**Coatomer subunit epsilon (LOC107941169), Gossypium hirsutum**

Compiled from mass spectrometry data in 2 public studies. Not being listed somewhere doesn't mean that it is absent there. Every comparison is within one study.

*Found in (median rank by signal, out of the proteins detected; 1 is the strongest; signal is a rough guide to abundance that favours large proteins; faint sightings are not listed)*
- pollen  rank 410 of 810 (1 study)
- mature pollen  rank 1000 of 4400 (1 study)
- anther  rank 930 of 3100 (1 study)
- leaf  rank 1200 of 3000 (1 study)
- pollen, tetrad stage  rank 1500 of 4400 (1 study)
- pollen, uninucleate microspore stage  rank 1500 of 4400 (1 study)
- pollen, binucleate microspore stage  rank 1700 of 4500 (1 study)